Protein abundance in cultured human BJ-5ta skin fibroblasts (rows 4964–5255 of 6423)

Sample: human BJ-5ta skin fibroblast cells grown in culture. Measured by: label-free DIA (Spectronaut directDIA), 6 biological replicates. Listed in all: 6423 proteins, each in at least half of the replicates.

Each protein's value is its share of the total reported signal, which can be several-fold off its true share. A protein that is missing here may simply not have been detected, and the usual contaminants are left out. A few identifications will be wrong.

symbol	protein_name	amount (ppm)
CUEDC1	CUE domain-containing protein 1	4.5
LPCAT4	Lysophospholipid acyltransferase LPCAT4	4.5
DAB2IP	Disabled homolog 2-interacting protein	4.5
TBPL1	TATA box-binding protein-like 1	4.5
INTS5	Integrator complex subunit 5	4.5
BRD1	Bromodomain-containing protein 1	4.5
FKBP5	Peptidyl-prolyl cis-trans isomerase FKBP5	4.5
CALCOCO1	Calcium-binding and coiled-coil domain-containing protein 1	4.5
SUOX	Sulfite oxidase, mitochondrial	4.5
DNTTIP1	Deoxynucleotidyltransferase terminal-interacting protein 1	4.5
CDK5RAP2	CDK5 regulatory subunit-associated protein 2	4.5
SPNS1	Protein spinster homolog 1	4.4
TAB2	TGF-beta-activated kinase 1 and MAP3K7-binding protein 2	4.4
MID1	E3 ubiquitin-protein ligase Midline-1	4.4
USF2	Upstream stimulatory factor 2	4.4
SGCD	Delta-sarcoglycan	4.4
DVL3	Segment polarity protein dishevelled homolog DVL-3	4.4
PSEN1	Presenilin-1	4.4
LPIN3	Phosphatidate phosphatase LPIN3	4.4
BBX	HMG box transcription factor BBX	4.4
INTS4	Integrator complex subunit 4	4.4
ZYG11B	Protein zyg-11 homolog B	4.4
ENSP00000446242.2		4.4
HAUS5	HAUS augmin-like complex subunit 5	4.4
TTL	Tubulin--tyrosine ligase	4.4
SMC5	Structural maintenance of chromosomes protein 5	4.4
INPP5K	Inositol polyphosphate 5-phosphatase K	4.4
STX2	Syntaxin-2	4.4
GALT	Galactose-1-phosphate uridylyltransferase	4.4
FUT11	GDP-fucose protein O-fucosyltransferase 4	4.4
ERCC4	DNA repair endonuclease XPF	4.4
RBM33	RNA-binding protein 33	4.4
MEX3D	RNA-binding protein MEX3D	4.4
UBTD1	Ubiquitin domain-containing protein 1	4.4
TNFRSF10B	Tumor necrosis factor receptor superfamily member 10B	4.4
PAAT	ATPase PAAT	4.4
BACH1	Transcription regulator protein BACH1	4.3
HSF1	Heat shock factor protein 1	4.3
CTDSPL2	CTD small phosphatase-like protein 2	4.3
WIPI2	WD repeat domain phosphoinositide-interacting protein 2	4.3
ERCC3	General transcription and DNA repair factor IIH helicase/translocase subunit XPB	4.3
MPHOSPH6	M-phase phosphoprotein 6	4.3
SAMD9L	Sterile alpha motif domain-containing protein 9-like	4.3
CD58	Lymphocyte function-associated antigen 3	4.3
SCPEP1	Retinoid-inducible serine carboxypeptidase	4.3
HSDL1	Inactive hydroxysteroid dehydrogenase-like protein 1	4.3
CDK8	Cyclin-dependent kinase 8	4.3
GFM2	Ribosome-releasing factor 2, mitochondrial	4.3
CDK2AP1/CDK2AP2	Cyclin-dependent kinase 2-associated protein 1	4.3
SCRN3	Secernin-3	4.3
TMEM41B	Transmembrane protein 41B	4.3
NRGN	Neurogranin	4.3
TSR3	18S rRNA aminocarboxypropyltransferase	4.3
SP3	Transcription factor Sp3	4.3
NEGR1	Neuronal growth regulator 1	4.3
ZGPAT	Zinc finger CCCH-type with G patch domain-containing protein	4.3
MZT1	Mitotic-spindle organizing protein 1	4.3
TMEM209	Transmembrane protein 209	4.3
MAX	Protein max	4.3
PEX3	Peroxisomal biogenesis factor 3	4.3
BECN1	Beclin-1	4.3
SHROOM1	Protein Shroom1	4.3
BET1	BET1 homolog	4.3
EXT2	Exostosin-2	4.3
SPRY4	Protein sprouty homolog 4	4.3
NSL1	Kinetochore-associated protein NSL1 homolog	4.3
NFATC2IP	NFATC2-interacting protein	4.3
ZFAND5	AN1-type zinc finger protein 5	4.2
PRPF39	Pre-mRNA-processing factor 39	4.2
CMSS1	Protein CMSS1	4.2
MRPL55	Large ribosomal subunit protein mL55	4.2
CHCHD5	Coiled-coil-helix-coiled-coil-helix domain-containing protein 5	4.2
ZHX3	Zinc fingers and homeoboxes protein 3	4.2
MED14	Mediator of RNA polymerase II transcription subunit 14	4.2
ACTR8	Actin-related protein 8	4.2
GIGYF1	GRB10-interacting GYF protein 1	4.2
CLN5	Bis(monoacylglycero)phosphate synthase CLN5	4.2
ITPK1	Inositol-tetrakisphosphate 1-kinase	4.2
DCAKD	Dephospho-CoA kinase domain-containing protein	4.2
ELOF1	Transcription elongation factor 1 homolog	4.2
KBTBD2	Kelch repeat and BTB domain-containing protein 2	4.2
NKAP	NF-kappa-B-activating protein	4.2
MRPS24	Small ribosomal subunit protein uS3m	4.2
CASTOR2	Cytosolic arginine sensor for mTORC1 subunit 2	4.2
BCR	Breakpoint cluster region protein	4.2
CD320	CD320 antigen	4.2
TMEM115	Transmembrane protein 115	4.2
B3GLCT	Beta-1,3-glucosyltransferase	4.2
ATG2B	Autophagy-related protein 2 homolog B	4.2
MROH1	Maestro heat-like repeat-containing protein family member 1	4.1
FBXO4	F-box only protein 4	4.1
CITED2	Cbp/p300-interacting transactivator 2	4.1
AGPAT3	1-acyl-sn-glycerol-3-phosphate acyltransferase gamma	4.1
MTHFS	5-formyltetrahydrofolate cyclo-ligase	4.1
ASB1	Ankyrin repeat and SOCS box protein 1	4.1
TSPAN9	Tetraspanin-9	4.1
URB1	Nucleolar pre-ribosomal-associated protein 1	4.1
C5orf24	UPF0461 protein C5orf24	4.1
MIF4GD	MIF4G domain-containing protein	4.1
NRBF2	Nuclear receptor-binding factor 2	4.1
ARHGAP5	Rho GTPase-activating protein 5	4.1
GPN3	GPN-loop GTPase 3	4.1
ENSP00000334836.5		4.1
MCCC1	Methylcrotonoyl-CoA carboxylase subunit alpha, mitochondrial	4.1
PCBP4	Poly(rC)-binding protein 4	4.1
SPEN	Msx2-interacting protein	4.1
NDUFAF4	NADH dehydrogenase [ubiquinone] 1 alpha subcomplex assembly factor 4	4.1
CCNB1	G2/mitotic-specific cyclin-B1	4.1
STX17	Syntaxin-17	4.1
TMSB15A/TMSB15B/TMSB15C	Thymosin beta-15A	4.1
HAUS8	HAUS augmin-like complex subunit 8	4.1
ERF	ETS domain-containing transcription factor ERF	4
HACL1	2-hydroxyacyl-CoA lyase 1	4
ARHGAP23	Rho GTPase-activating protein 23	4
CPEB4	Cytoplasmic polyadenylation element-binding protein 4	4
STBD1	Starch-binding domain-containing protein 1	4
AP5Z1	AP-5 complex subunit zeta-1	4
C3orf38	Uncharacterized protein C3orf38	4
MAIP1	m-AAA protease-interacting protein 1, mitochondrial	4
ENSP00000478343.1		4
PPT2	Lysosomal thioesterase PPT2	4
UBE2J1	Ubiquitin-conjugating enzyme E2 J1	4
SLC5A3	Sodium/myo-inositol cotransporter	4
ATP9A	Probable phospholipid-transporting ATPase IIA	4
PRXL2C	Peroxiredoxin-like 2C	4
INTS2	Integrator complex subunit 2	4
CDK5RAP1	Mitochondrial tRNA methylthiotransferase CDK5RAP1	4
POMGNT1	Protein O-linked-mannose beta-1,2-N-acetylglucosaminyltransferase 1	4
CHCHD1	Small ribosomal subunit protein mS37	4
TRAPPC13	Trafficking protein particle complex subunit 13	3.9
IRS1	Insulin receptor substrate 1	3.9
DESI1	Desumoylating isopeptidase 1	3.9
WNT5B	Protein Wnt-5b	3.9
PTEN	Phosphatidylinositol 3,4,5-trisphosphate 3-phosphatase and dual-specificity protein phosphatase PTEN	3.9
TPRN	Taperin	3.9
FAM118B	Protein FAM118B	3.9
WDR37	WD repeat-containing protein 37	3.9
NFKBIE	NF-kappa-B inhibitor epsilon	3.9
HYI	Putative hydroxypyruvate isomerase	3.9
NFX1	Transcriptional repressor NF-X1	3.9
SURF1	Surfeit locus protein 1	3.9
SIRT2	NAD-dependent protein deacetylase sirtuin-2	3.9
DVL1	Segment polarity protein dishevelled homolog DVL-1	3.9
GTF2H1	General transcription factor IIH subunit 1	3.9
DDX46	Probable ATP-dependent RNA helicase DDX46	3.9
DNAJC6	Auxilin	3.9
CKS2	Cyclin-dependent kinases regulatory subunit 2	3.9
PCCA	Propionyl-CoA carboxylase alpha chain, mitochondrial	3.9
SLU7	Pre-mRNA-splicing factor SLU7	3.9
KMT2A	Histone-lysine N-methyltransferase 2A	3.9
SMG6	Telomerase-binding protein EST1A	3.9
CDC42EP5	Cdc42 effector protein 5	3.9
SMG5	Nonsense-mediated mRNA decay factor SMG5	3.9
NUSAP1	Nucleolar and spindle-associated protein 1	3.9
HELZ	Probable helicase with zinc finger domain	3.9
THAP11	THAP domain-containing protein 11	3.9
ORC4	Origin recognition complex subunit 4	3.9
MED18	Mediator of RNA polymerase II transcription subunit 18	3.9
CNOT4	CCR4-NOT transcription complex subunit 4	3.8
ZCCHC24	Zinc finger CCHC domain-containing protein 24	3.8
MBD1	Methyl-CpG-binding domain protein 1	3.8
LDB1	LIM domain-binding protein 1	3.8
NT5C3B	7-methylguanosine phosphate-specific 5'-nucleotidase	3.8
VIPAS39	Spermatogenesis-defective protein 39 homolog	3.8
RETREG3	Reticulophagy regulator 3	3.8
SIRPA	Tyrosine-protein phosphatase non-receptor type substrate 1	3.8
NSD3	Histone-lysine N-methyltransferase NSD3	3.8
STX18	Syntaxin-18	3.8
PIP4K2B	Phosphatidylinositol 5-phosphate 4-kinase type-2 beta	3.8
DCAF6	DDB1- and CUL4-associated factor 6	3.8
RBM4B	RNA-binding protein 4B	3.8
TEAD3	Transcriptional enhancer factor TEF-5	3.8
SLC27A1	Long-chain fatty acid transport protein 1	3.8
POLR3C	DNA-directed RNA polymerase III subunit RPC3	3.8
CDK17	Cyclin-dependent kinase 17	3.8
KLHL9	Kelch-like protein 9	3.8
PRKD2	Serine/threonine-protein kinase D2	3.8
PTDSS2	Phosphatidylserine synthase 2	3.8
ZEB2	Zinc finger E-box-binding homeobox 2	3.8
NOMO1	BOS complex subunit NOMO1	3.8
TUBGCP6	Gamma-tubulin complex component 6	3.8
NRBP2	Nuclear receptor-binding protein 2	3.8
MIA2	Melanoma inhibitory activity protein 2	3.8
CDC37L1	Hsp90 co-chaperone Cdc37-like 1	3.8
STX16	Syntaxin-16	3.8
ARLN	Sarcoplasmic/endoplasmic reticulum calcium ATPase regulator ARLN	3.8
PLXND1	Plexin-D1	3.8
NAP1L5	Nucleosome assembly protein 1-like 5	3.8
PLEKHF2	Pleckstrin homology domain-containing family F member 2	3.8
TRIM44	Tripartite motif-containing protein 44	3.8
CSNK1E	Casein kinase I isoform epsilon	3.8
NAT1	Arylamine N-acetyltransferase 1	3.7
CLEC16A	Protein CLEC16A	3.7
ENSP00000490722.1		3.7
PHACTR4	Phosphatase and actin regulator 4	3.7
AZI2	5-azacytidine-induced protein 2	3.7
RASSF8	Ras association domain-containing protein 8	3.7
CEP44	Centrosomal protein of 44 kDa	3.7
DCLK1	Serine/threonine-protein kinase DCLK1	3.7
DTL	Denticleless protein homolog	3.7
FBXO38	F-box only protein 38	3.7
CHCHD6	MICOS complex subunit MIC25	3.7
IGF1R	Insulin-like growth factor 1 receptor	3.7
TEX2	Testis-expressed protein 2	3.7
SLC4A2	Anion exchange protein 2	3.7
TRAM1	Translocating chain-associated membrane protein 1	3.7
REEP3	Receptor expression-enhancing protein 3	3.7
DHRS7B	Dehydrogenase/reductase SDR family member 7B	3.7
IRF2	Interferon regulatory factor 2	3.7
INTS10	Integrator complex subunit 10	3.7
ELF2	ETS-related transcription factor Elf-2	3.7
PHF3	PHD finger protein 3	3.7
WDSUB1	WD repeat, SAM and U-box domain-containing protein 1	3.7
MRPS33	Small ribosomal subunit protein mS33	3.7
KAT7	Histone acetyltransferase KAT7	3.7
VPS8	Vacuolar protein sorting-associated protein 8 homolog	3.7
TMEM245	Transmembrane protein 245	3.7
CACTIN	Splicing factor Cactin	3.7
SNUPN	Snurportin-1	3.7
NSMCE2	E3 SUMO-protein ligase NSE2	3.7
MED21	Mediator of RNA polymerase II transcription subunit 21	3.7
SLC17A5	Sialin	3.7
MRPL34	Large ribosomal subunit protein bL34m	3.6
SUN1	SUN domain-containing protein 1	3.6
UIMC1	BRCA1-A complex subunit RAP80	3.6
METTL2B	tRNA N(3)-cytidine methyltransferase METTL2B	3.6
CRYBG3	Very large A-kinase anchor protein	3.6
ZNHIT6	Box C/D snoRNA protein 1	3.6
AKR1B10	Aldo-keto reductase family 1 member B10	3.6
DESI2	Deubiquitinase DESI2	3.6
GHITM	Growth hormone-inducible transmembrane protein	3.6
PIP4P2	Type 2 phosphatidylinositol 4,5-bisphosphate 4-phosphatase	3.6
MRPS14	Small ribosomal subunit protein uS14m	3.6
RINT1	RAD50-interacting protein 1	3.6
PAXBP1	PAX3- and PAX7-binding protein 1	3.6
HIGD2A	HIG1 domain family member 2A, mitochondrial	3.6
H3C15	Histone H3.2	3.6
SELENOS	Selenoprotein S	3.6
FBXO9	F-box only protein 9	3.6
ARMC10	Armadillo repeat-containing protein 10	3.6
TMUB1	Transmembrane and ubiquitin-like domain-containing protein 1	3.6
INIP	SOSS complex subunit C	3.6
TMCO4	Transmembrane and coiled-coil domain-containing protein 4	3.6
RBMX2	RNA-binding motif protein, X-linked 2	3.6
ASAP2	Arf-GAP with SH3 domain, ANK repeat and PH domain-containing protein 2	3.6
ENSP00000385621.2		3.6
CXCL12	Stromal cell-derived factor 1	3.6
PANX1	Pannexin-1	3.6
LRRC8D	Volume-regulated anion channel subunit LRRC8D	3.6
MTMR14	Phosphatidylinositol-3,5-bisphosphate 3-phosphatase MTMR14	3.6
GORAB	RAB6-interacting golgin	3.5
MRPS6	Small ribosomal subunit protein bS6m	3.5
ANTXR1	Anthrax toxin receptor 1	3.5
GPR107	Protein GPR107	3.5
GXYLT1	Glucoside xylosyltransferase 1	3.5
MRPS18C	Small ribosomal subunit protein bS18m	3.5
ZNF593	Zinc finger protein 593	3.5
DSN1	Kinetochore-associated protein DSN1 homolog	3.5
MRPL32	Large ribosomal subunit protein bL32m	3.5
TENT5A	Terminal nucleotidyltransferase 5A	3.5
MGAT5	Alpha-1,6-mannosylglycoprotein 6-beta-N-acetylglucosaminyltransferase A	3.5
SLC7A6OS	Probable RNA polymerase II nuclear localization protein SLC7A6OS	3.5
L2HGDH	L-2-hydroxyglutarate dehydrogenase, mitochondrial	3.5
KYNU	Kynureninase	3.5
ETS1	Protein C-ets-1	3.5
ENDOG	Endonuclease G, mitochondrial	3.5
USP34	Ubiquitin carboxyl-terminal hydrolase 34	3.5
DPH1	2-(3-amino-3-carboxypropyl)histidine synthase subunit 1	3.5
SAMD1	Sterile alpha motif domain-containing protein 1	3.5
FNBP1L	Formin-binding protein 1-like	3.5
NDUFA3	NADH dehydrogenase [ubiquinone] 1 alpha subcomplex subunit 3	3.5
NUDT19	Acyl-coenzyme A diphosphatase NUDT19	3.5
MMP2	72 kDa type IV collagenase	3.5
CEP128	Centrosomal protein of 128 kDa	3.5
LMCD1	LIM and cysteine-rich domains protein 1	3.5
LYRM4	LYR motif-containing protein 4	3.5
RMC1	Regulator of MON1-CCZ1 complex	3.5
PLEKHM2	Pleckstrin homology domain-containing family M member 2	3.5
MGME1	Mitochondrial genome maintenance exonuclease 1	3.5
CPS1	Carbamoyl-phosphate synthase [ammonia], mitochondrial	3.5
PARP12	Protein mono-ADP-ribosyltransferase PARP12	3.5
ASDURF	ASNSD1 upstream open reading frame protein	3.5
PSTPIP2	Proline-serine-threonine phosphatase-interacting protein 2	3.5
TSPO	Translocator protein	3.5
SLC35A2	UDP-galactose translocator	3.5
EVI5L	EVI5-like protein	3.5
ANAPC10	Anaphase-promoting complex subunit 10	3.5
RABL2B/RABL2A	Rab-like protein 2B	3.5
FBXO3	F-box only protein 3	3.5
CCDC85A	Coiled-coil domain-containing protein 85A	3.4
HLCS	Biotin--protein ligase	3.4
TRPT1	tRNA 2'-phosphotransferase 1	3.4